# arl6.S (ADP-ribosylation factor-like protein 6) in Xenopus laevis

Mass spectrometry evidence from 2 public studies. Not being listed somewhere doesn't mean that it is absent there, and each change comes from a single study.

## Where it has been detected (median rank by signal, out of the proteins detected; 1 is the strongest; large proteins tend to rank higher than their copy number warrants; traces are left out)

- oocytes | #2700 of 5100 (1 study)

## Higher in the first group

- dexamethasone (48 h) vs not induced — Xenopus laevis A6-MCI kidney epithelial cells (inducible Multicilin) — 2.4-fold (n=3)
- dexamethasone (72 h) vs not induced — Xenopus laevis A6-MCI kidney epithelial cells (inducible Multicilin) — 2.9-fold (n=3)